## hnrnpa2b1 Heterogeneous nuclear ribonucleoprotein A2/B1, Xenopus tropicalis

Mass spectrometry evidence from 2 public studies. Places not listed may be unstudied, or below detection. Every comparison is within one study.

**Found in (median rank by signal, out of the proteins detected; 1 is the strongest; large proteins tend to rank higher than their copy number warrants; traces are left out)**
  toe tip: rank 240 of 2300 (1 study)
  embryo: rank 260 of 1900 (1 study)
  toe tip with claw: rank 440 of 2100 (1 study)
  back skin: rank 550 of 2100 (1 study)

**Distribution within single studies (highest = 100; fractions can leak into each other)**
  toe tip 100, toe tip with claw 60, back skin 33

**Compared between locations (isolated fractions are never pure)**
  clawless outer toe tips vs back skin — Xenopus tropicalis — 2.5-fold higher (n=3)